Homo sapiens Aladin (AAAS) (entries 1 to 248 of 744)

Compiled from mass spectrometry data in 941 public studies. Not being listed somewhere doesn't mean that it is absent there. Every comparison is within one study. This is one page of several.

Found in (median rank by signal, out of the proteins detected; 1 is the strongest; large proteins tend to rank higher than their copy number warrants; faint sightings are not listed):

* right atrial appendage; no. 59 of 3900 (1 study)
* epidermis of skin equivalent; no. 150 of 3700 (1 study)
* LM3 cells; no. 310 of 5300 (1 study)
* patient-derived tumoroids; no. 360 of 6600 (1 study)
* tumor pericytes; no. 450 of 5600 (1 study)
* cytotrophoblast progenitor cells; no. 340 of 2900 (1 study)
* kidney organoids; no. 480 of 4200 (1 study)
* Flp-In T-REx 293 cells; no. 730 of 8300 (1 study)
* jejunal enteroids; no. 800 of 6700 (1 study)
* Flp-In 293 cells; no. 860 of 7700 (1 study)
* VM-Cub-1 cells; no. 490 of 2400 (1 study)
* bladder cancer cell lines; no. 700 of 4900 (1 study)
* HBLAK cells; no. 530 of 2400 (1 study)
* NT2-D1 cells; no. 900 of 4800 (1 study)
* sperm; no. 830 of 4000 (7 studies, 550 to 1500)
* SW1710 cells; no. 660 of 2500 (1 study)
* VL-17A cells; no. 1000 of 6100 (1 study)
* NCI-H660 cells; no. 1300 of 9500 (1 study)
* KYSE-270 cells; no. 1200 of 8300 (1 study)
* germinal vesicle oocytes; no. 1000 of 6000 (1 study)
* saliva; no. 430 of 1000 (1 study)
* PNT1A cells; no. 1000 of 5300 (1 study)
* induced pluripotent stem cells; no. 1200 of 7200 (19 studies, middle half 1000 to 1600)
* diffuse intrinsic pontine glioma cells; no. 730 of 2600 (1 study)
* 1321N1 cells; no. 1500 of 11000 (1 study)
* EGI-1 cells; no. 1100 of 5800 (1 study)
* LPS141 cells; no. 1200 of 6600 (1 study)
* breast tumor; no. 1000 of 4700 (4 studies, 520 to 2900)
* H226 cells; no. 830 of 3100 (1 study)
* embryonic stem cells; no. 1200 of 7100 (6 studies, 560 to 3300)
* PSN1 cells; no. 1400 of 8900 (1 study)
* RD cells; no. 1300 of 7700 (2 studies, 1200 to 1400)
* PEO1 cells; no. 1200 of 6300 (1 study)
* 2-cell embryo; no. 1200 of 6100 (1 study)
* SU.86.86 cells; no. 1300 of 7900 (1 study)
* RT-112 cells; no. 770 of 2600 (1 study)
* Huh7 cells (Homo sapiens with Severe acute respiratory syndrome coronavirus 2); no. 1300 of 7600 (1 study)
* bronchial epithelial cells; no. 950 of 3700 (1 study)
* RH36 cells; no. 1000 of 4300 (1 study)
* OE33 cells; no. 1200 of 5500 (1 study)
* SF188 cells; no. 830 of 2800 (1 study)
* BT40 cells; no. 1100 of 4600 (1 study)
* Ewing sarcoma cells; no. 1400 of 7300 (1 study)
* trophectoderm-like cells; no. 1500 of 8600 (1 study)
* T-REx-293 cells; no. 1400 of 7100 (2 studies, 1300 to 1500)
* NCI-H23 cells; no. 1200 of 5400 (2 studies, 1100 to 1400)
* MKN45 cells; no. 820 of 2400 (1 study)
* JHOC-5 cells; no. 1400 of 6900 (2 studies, 530 to 2200)
* UM-UC-3 cells; no. 1100 of 4100 (2 studies, 370 to 1800)
* MRC-5 cells; no. 1300 of 5900 (1 study)
* OVCAR-3 cells; no. 1600 of 8700 (2 studies)
* prostate cancer cells; no. 1200 of 4500 (4 studies, 620 to 1800)
* HAP1 cells; no. 1500 of 7000 (12 studies, middle half 1200 to 2100)
* CD4+ T cells; no. 1500 of 7700 (3 studies, 780 to 2200)
* MFM223 and MDA-MB-231 cells; no. 1500 of 6900 (1 study)
* A2780 cells; no. 1500 of 7300 (3 studies, 1400 to 1900)
* LP-1 cells; no. 1600 of 8100 (1 study)
* HEK293 Flp-In cells; no. 1600 of 8400 (1 study)
* BPH1 cells; no. 700 of 1600 (1 study)
* pluripotent stem cells; no. 1300 of 5600 (1 study)
* cultured cancer cells; no. 1600 of 8300 (1 study)
* glioblastoma stem cells; no. 880 of 2500 (1 study)
* H460 cells; no. 1400 of 6500 (1 study)
* NCI-H292 cells; no. 1400 of 6000 (1 study)
* 1411H cells; no. 820 of 2100 (1 study)
* macrophages; no. 1100 of 3600 (2 studies, 190 to 2000)
* iPSC-derived cardiac cells; no. 1500 of 6800 (1 study)
* jejunal mucosa; no. 1500 of 6400 (1 study)
* NUGC-4 cells; no. 880 of 2300 (1 study)
* neural stem cells; no. 1700 of 8400 (2 studies, 1300 to 2100)
* NCI-H838 cells; no. 1000 of 3100 (1 study)
* MDA-MB-231-LM2 cells; no. 1400 of 5600 (1 study)
* SCaBER cells; no. 1400 of 5400 (1 study)
* N/TERT-1 keratinocytes; no. 1600 of 6900 (1 study)
* acute myeloid leukemia cells; no. 1200 of 4300 (1 study)
* HL-60 cells; no. 1400 of 5400 (5 studies, 690 to 2500)
* H4 cells; no. 1400 of 5100 (1 study)
* iPS cells; no. 1200 of 3800 (4 studies, 1100 to 1300)
* SW1463 cells; no. 1800 of 8600 (1 study)
* OPM-2 cells; no. 1800 of 8100 (1 study)
* 293T cells (Homo sapiens with Severe acute respiratory syndrome coronavirus 2); no. 1700 of 7600 (1 study)
* MDA-MB-435 cells; no. 890 of 2000 (1 study)
* HSMM-C3 cells; no. 1300 of 4100 (1 study)
* A549 cells (Homo sapiens with Human adenovirus C serotype 5); no. 1500 of 5600 (1 study)
* cervical squamous cell carcinoma cells; no. 1600 of 6300 (1 study)
* Huh7 cells (Homo sapiens with SARS coronavirus); no. 1600 of 6500 (1 study)
* HEK293 cells; no. 1600 of 6000 (47 studies, middle half 1200 to 1900)
* OV231 cells; no. 1700 of 7200 (1 study)
* AC16 cells; no. 1600 of 6500 (2 studies, 1400 to 1900)
* hESC-derived organoids; no. 1700 of 7200 (1 study)
* high-grade glioma; no. 1400 of 4600 (1 study)
* MRC-5 cells (Homo sapiens with Simian adenovirus Y25 with Severe acute respiratory syndrome coronavirus 2); no. 1600 of 5900 (1 study)
* CD8+ CAR-T cells; no. 1600 of 6400 (1 study)
* substantia nigra; no. 830 of 1600 (1 study)
* CuFi-5 cells; no. 1300 of 3700 (1 study)
* Huh7 cells; no. 1800 of 7300 (10 studies, middle half 1400 to 2100)
* prostate tumor orthograft (Homo sapiens with Mus musculus); no. 1100 of 3000 (1 study)
* pancreatic cancer cells; no. 1700 of 6300 (3 studies, 1500 to 3600)
* urothelial tumoroids; no. 1300 of 3800 (1 study)
* Huh7 cells (Homo sapiens with MERS coronavirus); no. 1800 of 6900 (1 study)
* NCI-H1568 cells; no. 1800 of 7200 (1 study)
* MCF10A cells; no. 1700 of 6800 (6 studies, 670 to 2200)
* HCT-15 cells; no. 1600 of 5400 (1 study)
* SNU-423 cells; no. 1700 of 6600 (1 study)
* naive pluripotent stem cells; no. 1400 of 4300 (1 study)
* SNU-C5 cells (Homo sapiens with Escherichia coli); no. 2100 of 9100 (1 study)
* HFE145 cells; no. 1100 of 2400 (1 study)
* K562 cells; no. 1700 of 6000 (20 studies, middle half 1100 to 2200)
* 293T cells; no. 1600 of 5400 (2 studies, 1500 to 1700)
* LS180 cells; no. 2300 of 11000 (1 study)
* A549 cells (Homo sapiens with Simian adenovirus Y25 with Severe acute respiratory syndrome coronavirus 2); no. 1700 of 6400 (1 study)
* HUVEC-CS cells; no. 1700 of 5900 (1 study)
* HMC3 cells; no. 2000 of 8100 (2 studies, 1800 to 2200)
* glioma stem cells; no. 1900 of 7000 (3 studies, 1500 to 2500)
* LNCaP cells; no. 1600 of 5000 (8 studies, middle half 1400 to 2000)
* iPSC-derived cardiomyocyte differentiation culture; no. 1500 of 4400 (1 study)
* AML blasts; no. 1700 of 5800 (2 studies, 1000 to 2400)
* LN-229 cells; no. 1200 of 2900 (1 study)
* SW620 cells; no. 1800 of 6500 (5 studies, 1700 to 2600)
* HEK293T cells; no. 1700 of 5600 (37 studies, middle half 1300 to 2000)
* lentoid bodies; no. 2100 of 8700 (1 study)
* DKFZ-BT40 cells; no. 1700 of 5600 (1 study)
* A375 cells; no. 1800 of 6000 (13 studies, middle half 1600 to 2800)
* H9 embryonic stem cells; no. 1500 of 4600 (1 study)
* BT12 cells; no. 1100 of 2400 (1 study)
* KM12SM cells; no. 1900 of 6700 (1 study)
* SK-MEL-28 cells; no. 1900 of 7000 (2 studies, 1400 to 2500)
* MOLM-13 cells; no. 1600 of 4800 (4 studies, 940 to 2300)
* adipose-derived stem cells; no. 1300 of 3100 (1 study)
* THP-1 cells; no. 1600 of 4800 (17 studies, middle half 1300 to 2000)
* SNU-C5 cells; no. 2100 of 8000 (1 study)
* Hs 578T cells; no. 1800 of 5600 (2 studies, 1400 to 2100)
* DU145 cells; no. 1800 of 6200 (2 studies, 1500 to 2200)
* DKFZ-BT66 cells; no. 1800 of 5700 (1 study)
* peripheral blood AML blasts; no. 1700 of 5500 (1 study)
* induced hepatocytes; no. 1800 of 5900 (1 study)
* Hep3B2.1-7 cells; no. 1900 of 6600 (1 study)
* jejunal enterocytes; no. 1900 of 6200 (1 study)
* ML-2 cells; no. 1800 of 5800 (1 study)
* iPSC-derived neural cells; no. 2200 of 8300 (1 study)
* ventricular zone; no. 1200 of 2600 (1 study)
* EA.hy926 cells; no. 2100 of 7900 (2 studies, 1900 to 2300)
* proximal tubular epithelial cells; no. 1900 of 6400 (1 study)
* H441 cells; no. 2100 of 7600 (3 studies, 1400 to 2300)
* HT-1080 cells; no. 1700 of 5000 (5 studies, 430 to 2900)
* Huh7 cells (Homo sapiens with Dengue virus); no. 1000 of 1800 (1 study)
* HaCaT cells; no. 2100 of 7500 (4 studies, 1300 to 3300)
* embryo; no. 830 of 1200 (1 study)
* U-87 MG cells; no. 2100 of 7900 (2 studies, 1700 to 2600)
* MDA-MB-468 cells; no. 1800 of 5600 (5 studies, 1100 to 2700)
* 2102Ep cells; no. 1400 of 3200 (1 study)
* HEK293A cells; no. 1600 of 4400 (1 study)
* HSC-6 cells; no. 1400 of 3200 (1 study)
* LUHMES cells; no. 1700 of 4700 (2 studies, 1200 to 2200)
* MNT-1 cells; no. 1900 of 5800 (2 studies, 1200 to 2500)
* RMG-1 cells; no. 1200 of 2500 (1 study)
* SH-SY5Y cells; no. 2100 of 7500 (12 studies, middle half 2000 to 2800)
* SW480 cells; no. 2000 of 6700 (8 studies, middle half 1900 to 2700)
* bone marrow mesenchymal progenitor cells; no. 1500 of 3500 (1 study)
* D283 Med cells; no. 2400 of 9600 (1 study)
* HT-29 cells; no. 2100 of 7100 (6 studies, 860 to 3900)
* BE(2)-C cells; no. 2100 of 7400 (1 study)
* HCT116 cells; no. 1900 of 5600 (30 studies, middle half 1600 to 2300)
* CHP-212 cells; no. 1100 of 1900 (1 study)
* esophageal epithelium; no. 1200 of 2500 (1 study)
* QBI-293 cells; no. 2100 of 7000 (1 study)
* organotypic epidermis; no. 2100 of 6700 (1 study)
* imBMEP-A cells; no. 1500 of 3500 (1 study)
* PLB-985 cells; no. 1900 of 5900 (1 study)
* Merkel cell carcinoma xenograft tumor (Homo sapiens with Mus musculus); no. 2600 of 11000 (1 study)
* LX-2 cells; no. 2200 of 7300 (2 studies, 1800 to 2500)
* RPE1 cells; no. 1600 of 3800 (2 studies, 770 to 2400)
* brain organoids (Homo sapiens with Oropouche virus); no. 1800 of 5200 (1 study)
* ChiPS4 cells; no. 1600 of 3900 (1 study)
* IMR-90 cells; no. 2200 of 7500 (1 study)
* skin tumor; no. 2000 of 6500 (1 study)
* HEL92.1.7 cells; no. 1900 of 5800 (1 study)
* KBM-7 cells; no. 2200 of 7500 (1 study)
* SK-MEL-239 cells; no. 1700 of 4700 (1 study)
* intracellular in epithelial cells (Pseudomonas aeruginosa with Homo sapiens); no. 1700 of 4200 (1 study)
* SK-BR-3 cells; no. 1700 of 4400 (2 studies, 1300 to 2100)
* OECM-1 cells; no. 2100 of 6700 (1 study)
* A375R cells; no. 1900 of 5600 (1 study)
* T24 cells; no. 1700 of 4400 (4 studies, 1300 to 3700)
* MO3.13 cells; no. 1100 of 1700 (3 studies, 500 to 1500)
* SUM159PT cells; no. 1900 of 5600 (5 studies, 1400 to 3800)
* Huh7 cells (Homo sapiens with Poliovirus); no. 1100 of 1800 (1 study)
* PC-3 cells; no. 2100 of 6400 (9 studies, middle half 1800 to 2400)
* SK-MEL-147 cells; no. 2300 of 8000 (1 study)
* SET-2 cells; no. 2000 of 5900 (1 study)
* PC-3 and PC-3M cells; no. 1300 of 2600 (1 study)
* Purkinje cells; no. 1500 of 3400 (1 study)
* SK-N-BE(2) cells (Homo sapiens with Human alphaherpesvirus 3); no. 1900 of 5600 (1 study)
* KM12C cells; no. 2100 of 6800 (1 study)
* Ramos cells; no. 1900 of 5500 (4 studies, 1500 to 3400)
* medulloblastoma; no. 2300 of 7700 (2 studies, 2000 to 2600)
* COR-L24 cells; no. 2400 of 8500 (1 study)
* CHLA-266 cells; no. 1400 of 2700 (1 study)
* HPAC cells; no. 2100 of 6100 (1 study)
* AML cells; no. 2000 of 5800 (4 studies, 190 to 3700)
* stem cell-derived cerebral organoids; no. 2000 of 5600 (1 study)
* ES-2 cells; no. 1800 of 4800 (1 study)
* lymphoma cell lines; no. 2500 of 9100 (1 study)
* H1299 cells; no. 2300 of 7300 (3 studies, 1800 to 4300)
* Panc 10.05 cells; no. 2000 of 5500 (1 study)
* RS4;11 cells; no. 2000 of 5800 (1 study)
* WaGa cells (Homo sapiens with Merkel cell polyomavirus); no. 1700 of 4200 (1 study)
* Calu-3 cells; no. 2300 of 7400 (2 studies, 1900 to 2700)
* dental pulp stem cells; no. 1800 of 4400 (1 study)
* SK-MEL-2 cells; no. 2200 of 6600 (1 study)
* BT-549 cells; no. 2100 of 5900 (4 studies, 810 to 3700)
* Ishikawa cells; no. 2000 of 5400 (2 studies, 780 to 3200)
* SaOS-2 cells; no. 2000 of 5400 (2 studies, 1900 to 2000)
* NCI-H1975 cells; no. 2000 of 5500 (2 studies, 930 to 3100)
* IMR-32 cells; no. 1500 of 3200 (1 study)
* OCI-Ly1 cells; no. 2400 of 7900 (1 study)
* OCI-AML2 cells; no. 2000 of 5200 (2 studies, 1600 to 2300)
* iPSC-derived podocytes; no. 1600 of 3400 (1 study)
* hematopoietic stem cells; no. 1600 of 3500 (1 study)
* peripheral blood leukemia cells; no. 2000 of 5600 (3 studies, 1600 to 2500)
* iPSC-derived macrophages; no. 2300 of 7200 (2 studies, 1400 to 3200)
* Huh7 cells (Homo sapiens with Zika virus); no. 1200 of 1800 (1 study)
* T47D cells; no. 2000 of 5200 (6 studies, 1400 to 2400)
* IGROV1 cells; no. 2000 of 5200 (1 study)
* A1847 cells; no. 1800 of 4400 (1 study)
* H4 neuroglioma cells; no. 1600 of 3500 (1 study)
* monocyte-derived macrophages; no. 2100 of 5800 (5 studies, 120 to 4000)
* 22Rv1 cells; no. 2000 of 5200 (7 studies, 1000 to 2300)
* UMRC-2 cells; no. 1400 of 2400 (1 study)
* TEX cells; no. 2300 of 6800 (1 study)
* MDA-MB-231 cells; no. 1900 of 5000 (28 studies, middle half 1400 to 2500)
* UT-7 cells; no. 2100 of 5900 (1 study)
* cortical plate; no. 1400 of 2600 (1 study)
* LGG275 astrocytoma cells; no. 2000 of 5300 (1 study)
* brain endothelial cells; no. 2600 of 8500 (1 study)
* Kasumi-1 cells; no. 2000 of 5200 (2 studies)
* A549 cells; no. 2300 of 6500 (23 studies, middle half 1800 to 2600)
* NCI-H2030 cells; no. 2100 of 5600 (2 studies, 930 to 3300)
* OMM2.3 cells; no. 1600 of 3300 (1 study)
* KM12L4a cells; no. 2100 of 5600 (1 study)
* BEAS-2B cells; no. 2000 of 5100 (2 studies, 1500 to 2600)
* Ewing sarcoma xenograft tumors (Homo sapiens with Mus musculus); no. 2100 of 5600 (1 study)
* PeTa cells; no. 1700 of 3700 (1 study)
* BJ-5ta cells; no. 2300 of 6400 (1 study)
* A673 cells; no. 2200 of 5900 (2 studies, 1900 to 2400)
* Calu-3 cells (Homo sapiens with Severe acute respiratory syndrome coronavirus 2); no. 2400 of 7400 (4 studies, 1600 to 3500)
* Burkitt lymphoma tumor; no. 2000 of 4900 (1 study)
* A549-hACE2 cells (Homo sapiens with Severe acute respiratory syndrome coronavirus 2); no. 2300 of 6700 (1 study)